**RGS8 – Regulator of G-protein signaling 8, Homo sapiens**

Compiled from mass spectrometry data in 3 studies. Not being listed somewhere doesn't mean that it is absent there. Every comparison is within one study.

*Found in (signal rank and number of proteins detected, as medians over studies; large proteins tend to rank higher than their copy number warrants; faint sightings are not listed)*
  Purkinje cells	no. 990 of 3400 (1 study)
  iPSC-derived dopaminergic neurons	no. 6000 of 8800 (1 study)

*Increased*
  day 10 of neuronal differentiation vs undifferentiated iPSCs [human KOLF2.1J iPSCs differentiated into neurons in culture]: quantified only in day 10 (n=5)
  day 14 of neuronal differentiation vs undifferentiated iPSCs [human KOLF2.1J iPSCs differentiated into neurons in culture]: quantified only in day 14 (n=5)